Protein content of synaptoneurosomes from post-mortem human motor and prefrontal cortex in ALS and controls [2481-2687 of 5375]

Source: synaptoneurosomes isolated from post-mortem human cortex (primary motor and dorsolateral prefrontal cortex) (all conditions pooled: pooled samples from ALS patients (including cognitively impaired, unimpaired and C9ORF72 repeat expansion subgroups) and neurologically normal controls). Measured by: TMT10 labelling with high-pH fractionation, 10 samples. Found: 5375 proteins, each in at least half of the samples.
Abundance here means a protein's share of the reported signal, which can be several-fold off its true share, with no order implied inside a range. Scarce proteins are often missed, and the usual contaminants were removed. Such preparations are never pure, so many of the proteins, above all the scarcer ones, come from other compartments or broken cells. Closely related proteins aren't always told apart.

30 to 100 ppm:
Acetoacetyl-CoA synthetase (AACS) [Q86V21]: usual location: cytoplasm and cytosol; ABC-type organic anion transporter ABCA8 (ABCA8) [O94911]: usual location: cell membrane and basolateral cell membrane; ATP-binding cassette sub-family D member 2 (ABCD2) [Q9UBJ2]: usual location: peroxisome; ATP-binding cassette sub-family F member 3 (ABCF3) [Q9NUQ8]; Actin-binding LIM protein 3 (ABLIM3) [O94929]: usual location: cytoplasm; Angiotensin-converting enzyme (ACE) [P12821]: usual location: cell membrane and cytoplasm; Medium-chain acyl-CoA ligase ACSF2, mitochondrial (ACSF2) [Q96CM8]: usual location: mitochondrion; Long-chain-fatty-acid--CoA ligase 4 (ACSL4) [O60488]: usual location: mitochondrion and peroxisome; Acyl-CoA synthetase short-chain family member 3, mitochondrial (ACSS3) [Q9H6R3]: usual location: mitochondrion; Disintegrin and metalloproteinase domain-containing protein 11 (ADAM11) [O75078]: usual location: presynaptic cell membrane and perikaryon.
Adhesion G protein-coupled receptor B2 (ADGRB2) [O60241]: usual location: cell membrane and secreted; ADP-ribosylhydrolase ARH3 (ADPRS) [Q9NX46]: usual location: nucleus and cytoplasm; Angiotensinogen (AGT) [P01019]: usual location: secreted; Adenosylhomocysteinase 3 (AHCYL2) [Q96HN2]: usual location: cytoplasm and microsome; Aldo-keto reductase family 1 member C1 (AKR1C1/AKR1C2) [Q04828]: usual location: cytoplasm and cytosol; RAC-gamma serine/threonine-protein kinase (AKT3) [Q9Y243]: usual location: nucleus and cytoplasm; Anoctamin-10 (ANO10) [Q9NW15]: usual location: cell membrane; DCC-interacting protein 13-beta (APPL2) [Q8NEU8]: usual location: early endosome membrane and nucleus; Aquaporin-1 (AQP1) [P29972]: usual location: cell membrane; ADP-ribosylation factor GTPase-activating protein 2 (ARFGAP2) [Q8N6H7]: usual location: cytoplasm and Golgi.
E3 ubiquitin-protein ligase ARIH1 (ARIH1) [Q9Y4X5]: usual location: cytoplasm and nucleus; ADP-ribosylation factor-like protein 6 (ARL6) [Q9H0F7]: usual location: cell projection and cilium membrane; Damage-control phosphatase ARMT1 (ARMT1) [Q9H993]; Arf-GAP with SH3 domain, ANK repeat and PH domain-containing protein 2 (ASAP2) [O43150]: usual location: cytoplasm and Golgi; Argininosuccinate lyase (ASL) [P04424]; ATP synthase F(1) complex subunit delta, mitochondrial (ATP5F1D) [P30049]: usual location: mitochondrion; Phospholipid-transporting ATPase IB (ATP8A2) [Q9NTI2]: usual location: membrane and Golgi; bMERB domain-containing protein 1 (BMERB1) [Q96MC5]; Bone morphogenetic protein receptor type-2 (BMPR2) [Q13873]: usual location: cell membrane; eIF5-mimic protein 1 (BZW2) [Q9Y6E2]: usual location: cytoplasm.
Mitochondrial protein C2orf69 (C2orf69) [Q8N8R5]: usual location: mitochondrion; Voltage-dependent P/Q-type calcium channel subunit alpha-1A (CACNA1A) [O00555]: usual location: cell membrane; Calbindin (CALB1) [P05937]; Guided entry of tail-anchored proteins factor CAMLG (CAMLG) [P49069]: usual location: endoplasmic reticulum; 3-oxoacyl-[acyl-carrier-protein] reductase (CBR4) [Q8N4T8]: usual location: mitochondrion; OX-2 membrane glycoprotein (CD200) [P41217]: usual location: cell membrane; CUGBP Elav-like family member 2 (CELF2) [O95319]: usual location: nucleus and cytoplasm; Charged multivesicular body protein 4a (CHMP4A) [Q9BY43]: usual location: cytoplasmic vesicle membrane and late endosome membrane; Clavesin-2 (CLVS2) [Q5SYC1]: usual location: Golgi and cytoplasmic vesicle; CNK3/IPCEF1 fusion protein (CNK3/IPCEF1/IPCEF1) [G9CGD6].
Cytoplasmic polyadenylation element-binding protein 3 (CPEB3) [Q8NE35]: usual location: cytoplasm and nucleus; Cathepsin B (CTSB) [P07858]: usual location: lysosome and melanosome; Cytoplasmic FMR1-interacting protein 1 (CYFIP1) [Q7L576]: usual location: cytoplasm and perinuclear region; Cytochrome P450 4X1 (CYP4X1) [Q8N118]: usual location: endoplasmic reticulum and microsome membrane; Diacylglycerol kinase alpha (DGKA) [P23743]: usual location: cytoplasm and cytosol; DnaJ homolog subfamily C member 3 (DNAJC3) [Q13217]: usual location: endoplasmic reticulum; Double C2-like domain-containing protein alpha (DOC2A) [Q14183]: usual location: lysosome and cytoplasmic vesicle; Deoxyuridine 5'-triphosphate nucleotidohydrolase, mitochondrial (DUT) [P33316]: usual location: nucleus and mitochondrion; Selenocysteine-specific elongation factor (EEFSEC) [P57772]: usual location: cytoplasm and nucleus; Epidermal growth factor receptor (EGFR) [P00533]: usual location: cell membrane and endoplasmic reticulum.
Elongator complex protein 1 (ELP1) [O95163]: usual location: cytoplasm and nucleus; Protein 4.1 (EPB41) [P11171]: usual location: cytoplasm and cytoskeleton; Nuclease EXOG, mitochondrial (EXOG) [Q9Y2C4]: usual location: mitochondrion; Protein FAM131B (FAM131B) [Q86XD5]; Protein FAM171A1 (FAM171A1) [Q5VUB5]: usual location: cell membrane; NADPH:adrenodoxin oxidoreductase, mitochondrial (FDXR) [P22570]: usual location: mitochondrion; Fibroblast growth factor 12 (FGF12) [P61328]: usual location: nucleus; Peptidyl-prolyl cis-trans isomerase FKBP5 (FKBP5) [Q13451]: usual location: cytoplasm and nucleus; Ketosamine-3-kinase (FN3KRP) [Q9HA64]; RNA-binding protein FUS (FUS) [P35637]: usual location: nucleus.
Lysosomal alpha-glucosidase (GAA) [P10253]: usual location: lysosome; UDP-glucose 4-epimerase (GALE) [Q14376]; Non-lysosomal glucosylceramidase (GBA2) [Q9HCG7]: usual location: endoplasmic reticulum and Golgi; Grancalcin (GCA) [P28676]: usual location: cytoplasm and cytoplasmic granule membrane; Glutaredoxin-3 (GLRX3) [O76003]: usual location: cytoplasm and cytosol; Glutaminase liver isoform, mitochondrial (GLS2) [Q9UI32]: usual location: mitochondrion; Golgin subfamily A member 7 (GOLGA7) [Q7Z5G4]: usual location: Golgi; Golgi phosphoprotein 3 (GOLPH3) [Q9H4A6]: usual location: Golgi and mitochondrion; Glutamate receptor 4 (GRIA4) [P48058]: usual location: cell membrane and postsynaptic cell membrane; Hemoglobin subunit gamma-2 (HBG2/HBG1) [P69892].
Hepatoma-derived growth factor-related protein 2 (HDGFL2) [Q7Z4V5]: usual location: nucleus and cytoplasm; Heme-binding protein 2 (HEBP2) [Q9Y5Z4]: usual location: cytoplasm and mitochondrion; Beta-hexosaminidase subunit alpha (HEXA) [P06865]: usual location: lysosome; Hydroxymethylglutaryl-CoA synthase, cytoplasmic (HMGCS1) [Q01581]: usual location: cytoplasm; Histamine N-methyltransferase (HNMT) [P50135]: usual location: cytoplasm; Heterogeneous nuclear ribonucleoprotein A0 (HNRNPA0) [Q13151]: usual location: nucleus; Heterogeneous nuclear ribonucleoprotein H3 (HNRNPH3) [P31942]: usual location: nucleus; Heterogeneous nuclear ribonucleoprotein M (HNRNPM) [P52272]: usual location: nucleus and nucleolus; Immunoglobulin heavy constant alpha 1 (IGHA1) [P01876]: usual location: secreted and cell membrane; Immunoglobulin heavy constant gamma 1 (IGHG1) [P01857]: usual location: secreted and cell membrane.
Immunoglobulin lambda constant 3 (IGLC3/IGLC2/IGLC6) [P0DOY3]: usual location: secreted and cell membrane; Insulin receptor substrate 2 (IRS2) [Q9Y4H2]: usual location: cytoplasm and cytosol; E3 ubiquitin-protein ligase Itchy homolog (ITCH) [Q96J02]: usual location: cell membrane and cytoplasm; Integrin alpha-6 (ITGA6) [P23229]: usual location: cell membrane; Junctophilin-1 (JPH1) [Q9HDC5]: usual location: cell membrane and endoplasmic reticulum; Kazrin (KAZN) [Q674X7]: usual location: cytoplasm and cytoskeleton; KH domain-containing, RNA-binding, signal transduction-associated protein 1 (KHDRBS1) [Q07666]: usual location: nucleus and cytoplasm; Lysosome-associated membrane glycoprotein 5 (LAMP5) [Q9UJQ1]: usual location: cell membrane and cytoplasmic vesicle; Lysophospholipid acyltransferase LPCAT4 (LPCAT4) [Q643R3]: usual location: endoplasmic reticulum; Acyl-protein thioesterase 1 (LYPLA1) [O75608]: usual location: cytoplasm and cell membrane.
LysM and putative peptidoglycan-binding domain-containing protein 1 (LYSMD1) [Q96S90]; Dual specificity mitogen-activated protein kinase kinase 6 (MAP2K6/MAP2K3) [P52564]: usual location: nucleus and cytoplasm; Guanine nucleotide exchange factor DBS (MCF2L) [O15068]: usual location: cytoplasm and cell membrane; Enoyl-[acyl-carrier-protein] reductase, mitochondrial (MECR) [Q9BV79]: usual location: mitochondrion and cytoplasm; E3 ubiquitin-protein ligase makorin-2 (MKRN2) [Q9H000]: usual location: cytoplasm and nucleus; Corrinoid adenosyltransferase MMAB (MMAB) [Q96EY8]: usual location: mitochondrion; Protein MON2 homolog (MON2) [Q7Z3U7]: usual location: early endosome membrane; Large ribosomal subunit protein uL11m (MRPL11) [Q9Y3B7]: usual location: mitochondrion; Large ribosomal subunit protein bL21m (MRPL21) [Q7Z2W9]: usual location: mitochondrion; Large ribosomal subunit protein mL39 (MRPL39) [Q9NYK5]: usual location: mitochondrion.
Large ribosomal subunit protein mL45 (MRPL45) [Q9BRJ2]: usual location: mitochondrion; Large ribosomal subunit protein mL46 (MRPL46) [Q9H2W6]: usual location: mitochondrion; Large ribosomal subunit protein uL29m (MRPL47) [Q9HD33]: usual location: mitochondrion; Small ribosomal subunit protein uS2m (MRPS2) [Q9Y399]: usual location: mitochondrion; Myocardin-related transcription factor B (MRTFB) [Q9ULH7]: usual location: nucleus; Methionine-R-sulfoxide reductase B2, mitochondrial (MSRB2) [Q9Y3D2]: usual location: mitochondrion; Myotubularin-related protein 12 (MTMR12) [Q9C0I1]: usual location: cytoplasm and sarcoplasmic reticulum; Myotubularin-related protein 9 (MTMR9) [Q96QG7]: usual location: cytoplasm and cell projection; Protein MTSS 2 (MTSS2) [Q765P7]: usual location: cytoplasm and cell projection; N-acetylaspartate synthetase (NAT8L) [Q8N9F0]: usual location: cytoplasm and microsome membrane.
Protein kinase C-binding protein NELL2 (NELL2) [Q99435]: usual location: secreted; Deaminated glutathione amidase (NIT1) [Q86X76]: usual location: mitochondrion and cytoplasm; Glycylpeptide N-tetradecanoyltransferase 1 (NMT1) [P30419]: usual location: cytoplasm and cytosol; NPC intracellular cholesterol transporter 2 (NPC2) [P61916]: usual location: secreted and endoplasmic reticulum; Ribosyldihydronicotinamide dehydrogenase [quinone] (NQO2) [P16083]: usual location: cytoplasm; Nuclear receptor-binding protein 2 (NRBP2) [Q9NSY0]: usual location: cytoplasm; Cancer-related nucleoside-triphosphatase (NTPCR) [Q9BSD7]; NudC domain-containing protein 2 (NUDCD2) [Q8WVJ2]: usual location: chromosome and centromere; U8 snoRNA-decapping enzyme (NUDT16) [Q96DE0]: usual location: nucleus and nucleoplasm; Oligophrenin-1 (OPHN1) [O60890]: usual location: postsynapse and presynapse.
Serine/threonine-protein kinase PAK 3 (PAK3) [O75914]: usual location: cytoplasm; Pterin-4-alpha-carbinolamine dehydratase (PCBD1) [P61457]: usual location: cytoplasm and nucleus; Phosphoenolpyruvate carboxykinase [GTP], mitochondrial (PCK2) [Q16822]: usual location: mitochondrion; 28 kDa heat- and acid-stable phosphoprotein (PDAP1) [Q13442]; Programmed cell death protein 10 (PDCD10) [Q9BUL8]: usual location: cytoplasm and Golgi; Prefoldin subunit 6 (PFDN6) [O15212]; Pleckstrin homology-like domain family B member 1 (PHLDB1) [Q86UU1]; Plasmolipin (PLLP) [Q9Y342]: usual location: cell membrane and myelin membrane; Polymerase delta-interacting protein 2 (POLDIP2) [Q9Y2S7]: usual location: mitochondrion and nucleus; Serine/threonine-protein phosphatase 2A 56 kDa regulatory subunit alpha isoform (PPP2R5A) [Q15172]: usual location: cytoplasm and nucleus.
Serine/threonine-protein phosphatase 2B catalytic subunit gamma isoform (PPP3CC) [P48454]: usual location: mitochondrion; Serine/threonine-protein phosphatase 6 regulatory subunit 2 (PPP6R2) [O75170]: usual location: cytoplasm; 5'-AMP-activated protein kinase subunit beta-2 (PRKAB2) [O43741]; Protein kinase C iota type (PRKCI) [P41743]: usual location: cytoplasm and membrane; Pre-mRNA-processing factor 19 (PRPF19) [Q9UMS4]: usual location: nucleus and nucleoplasm; Proteasome subunit beta type-2 (PSMB2) [P49721]: usual location: cytoplasm and nucleus; 26S proteasome non-ATPase regulatory subunit 14 (PSMD14) [O00487]; Protein tyrosine phosphatase type IVA 2 (PTP4A2) [Q12974]: usual location: cell membrane and early endosome; Receptor-type tyrosine-protein phosphatase T (PTPRT) [O14522]: usual location: membrane; Putative peptidyl-tRNA hydrolase PTRHD1 (PTRHD1) [Q6GMV3].
Ras-related protein Rab-30 (RAB30) [Q15771]: usual location: membrane and Golgi; Ras-related protein Rab-3B (RAB3B) [P20337]: usual location: cell membrane and Golgi; Ras-related protein Rab-9B (RAB9B) [Q9NP90]: usual location: cell membrane and cytoplasmic vesicle; Ras-associated and pleckstrin homology domains-containing protein 1 (RAPH1) [Q70E73]: usual location: cell membrane and cell projection; Receptor expression-enhancing protein 1 (REEP1) [Q9H902]: usual location: membrane and mitochondrion; Repulsive guidance molecule A (RGMA) [Q96B86]: usual location: cell membrane; RILP-like protein 1 (RILPL1) [Q5EBL4]: usual location: cytoplasm and cytosol; Large ribosomal subunit protein uL11 (RPL12) [P30050]: usual location: cytoplasm; Large ribosomal subunit protein eL18 (RPL18) [Q07020]: usual location: cytoplasm and cytosol; Dolichyl-diphosphooligosaccharide--protein glycosyltransferase subunit 2 (RPN2) [P04844]: usual location: endoplasmic reticulum.
Small ribosomal subunit protein uS12 (RPS23) [P62266]: usual location: cytoplasm and cytosol; Ras-related protein R-Ras2 (RRAS2) [P62070]: usual location: cell membrane and Golgi; Ribonucleoside-diphosphate reductase subunit M2 B (RRM2B) [Q7LG56]: usual location: cytoplasm and nucleus; Ras suppressor protein 1 (RSU1) [Q15404]; Reticulon-4 receptor (RTN4R) [Q9BZR6]: usual location: cell membrane and membrane raft; Protein S100-A1 (S100A1) [P23297]: usual location: cytoplasm and sarcoplasmic reticulum; Deoxynucleoside triphosphate triphosphohydrolase SAMHD1 (SAMHD1) [Q9Y3Z3]: usual location: nucleus and chromosome; Signal peptidase complex catalytic subunit SEC11C (SEC11C) [Q9BY50]: usual location: endoplasmic reticulum; SEC23-interacting protein (SEC23IP) [Q9Y6Y8]: usual location: cytoplasmic vesicle and copii-coated vesicle membrane; Protein sel-1 homolog 1 (SEL1L) [Q9UBV2]: usual location: endoplasmic reticulum.
Semaphorin-7A (SEMA7A) [O75326]: usual location: cell membrane; SERPINE1 mRNA-binding protein 1 (SERBP1) [Q8NC51]: usual location: cytoplasm and nucleus; SEC14 domain and spectrin repeat-containing protein 1 (SESTD1) [Q86VW0]; SH2 domain-containing protein 5 (SH2D5) [Q6ZV89]: usual location: postsynaptic density; SH3 and PX domain-containing protein 2A (SH3PXD2A) [Q5TCZ1]: usual location: cytoplasm and cell projection; Protein shisa-7 (SHISA7) [A6NL88]: usual location: postsynaptic density membrane; Serine/threonine-protein kinase SIK3 (SIK3) [Q9Y2K2]: usual location: cytoplasm; NAD-dependent protein deacylase sirtuin-5, mitochondrial (SIRT5) [Q9NXA8]: usual location: mitochondrion and cytoplasm; Monocarboxylate transporter 2 (SLC16A7) [O60669]: usual location: cell membrane and basolateral cell membrane; Probable proton-coupled zinc antiporter SLC30A3 (SLC30A3) [Q99726]: usual location: cytoplasmic vesicle and secretory vesicle.
Solute carrier family 7 member 14 (SLC7A14) [Q8TBB6]: usual location: lysosome; Sodium/hydrogen exchanger 7 (SLC9A7) [Q96T83]: usual location: Golgi and recycling endosome membrane; SRA stem-loop-interacting RNA-binding protein, mitochondrial (SLIRP) [Q9GZT3]: usual location: mitochondrion and nucleus; Sorting nexin-15 (SNX15) [Q9NRS6]: usual location: cytoplasm and membrane; Sorting nexin-17 (SNX17) [Q15036]: usual location: cytoplasm and early endosome; Serine/arginine-rich splicing factor 1 (SRSF1) [Q07955]: usual location: cytoplasm and nucleus; Serine/arginine-rich splicing factor 3 (SRSF3) [P84103]: usual location: nucleus and cytoplasm; Stathmin-3 (STMN3) [Q9NZ72]: usual location: Golgi and cell projection; STE20-related kinase adapter protein alpha (STRADA) [Q7RTN6]: usual location: nucleus and cytoplasm; Dolichyl-diphosphooligosaccharide--protein glycosyltransferase subunit STT3B (STT3B) [Q8TCJ2]: usual location: endoplasmic reticulum.
Syntaxin-4 (STX4) [Q12846]: usual location: cell membrane and cell projection; Activated RNA polymerase II transcriptional coactivator p15 (SUB1) [P53999]: usual location: nucleus; Small VCP/p97-interacting protein (SVIP) [Q8NHG7]: usual location: membrane and smooth endoplasmic reticulum membrane; TBC1 domain family member 13 (TBC1D13) [Q9NVG8]: usual location: membrane and cytoplasm; Tubulin-specific chaperone E (TBCE) [Q15813]: usual location: cytoplasm and cytoskeleton; Tudor and KH domain-containing protein (TDRKH) [Q9Y2W6]: usual location: cytoplasm and mitochondrion; Rho guanine nucleotide exchange factor TIAM2 (TIAM2) [Q8IVF5]: usual location: cytoplasm and cell projection; Mitochondrial import inner membrane translocase subunit Tim29 (TIMM29) [Q9BSF4]: usual location: mitochondrion; Mitochondrial import inner membrane translocase subunit Tim9 (TIMM9) [Q9Y5J7]: usual location: mitochondrion; Transmembrane emp24 domain-containing protein 4 (TMED4) [Q7Z7H5]: usual location: endoplasmic reticulum.
Transmembrane protein 132A (TMEM132A) [Q24JP5]: usual location: Golgi and endoplasmic reticulum; TRAF2 and NCK-interacting protein kinase (TNIK) [Q9UKE5]: usual location: nucleus and cytoplasm; Mitochondrial import receptor subunit TOM34 (TOMM34) [Q15785]: usual location: cytoplasm and mitochondrion; TNF receptor-associated factor 3 (TRAF3) [Q13114]: usual location: cytoplasm and endosome; Trafficking protein particle complex subunit 11 (TRAPPC11) [Q7Z392]: usual location: Golgi; Trafficking protein particle complex subunit 5 (TRAPPC5) [Q8IUR0]: usual location: Golgi and endoplasmic reticulum; Tetratricopeptide repeat protein 19, mitochondrial (TTC19) [Q6DKK2]: usual location: mitochondrion; Alpha-tocopherol transfer protein-like (TTPAL) [Q9BTX7]; Gamma-tubulin complex component 3 (TUBGCP3) [Q96CW5]: usual location: cytoplasm and cytoskeleton; Thioredoxin domain-containing protein 5 (TXNDC5) [Q8NBS9]: usual location: endoplasmic reticulum.
Ubiquitin-conjugating enzyme E2 variant 1 (UBE2V1) [Q13404]: usual location: nucleus; Ubiquitin recognition factor in ER-associated degradation protein 1 (UFD1) [Q92890]: usual location: nucleus and cytoplasm; Ubiquitin carboxyl-terminal hydrolase 47 (USP47) [Q96K76]: usual location: cytoplasm; Vesicle-associated membrane protein 1 (VAMP1) [P23763]: usual location: cytoplasmic vesicle and secretory vesicle; Vacuolar protein sorting-associated protein 41 homolog (VPS41) [P49754]: usual location: endosome membrane and late endosome membrane; Putative WAS protein family homolog 3 (WASH3P/WASH2P/WASH6P/…) [C4AMC7]: usual location: early endosome and early endosome membrane; Palmitoyltransferase ZDHHC5 (ZDHHC5) [Q9C0B5]: usual location: cell membrane and synapse.